# At4g20720 (Dentin sialophosphoprotein-like protein) in Arabidopsis thaliana [AT4G20720]

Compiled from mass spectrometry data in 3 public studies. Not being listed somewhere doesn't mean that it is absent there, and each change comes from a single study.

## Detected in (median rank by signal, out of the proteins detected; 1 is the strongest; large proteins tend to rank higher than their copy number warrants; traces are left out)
whole plant | rank 5400 of 10000 (1 study)

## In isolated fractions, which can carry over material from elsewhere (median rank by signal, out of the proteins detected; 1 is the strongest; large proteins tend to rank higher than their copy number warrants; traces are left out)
cultured cells, clathrin-coated vesicles | rank 36 of 3400 (1 study)

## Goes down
Arabidopsis thaliana plants | nitrogen starvation vs control with nitrogen, in atg8 nine-gene mutant | 2.6x (n=4)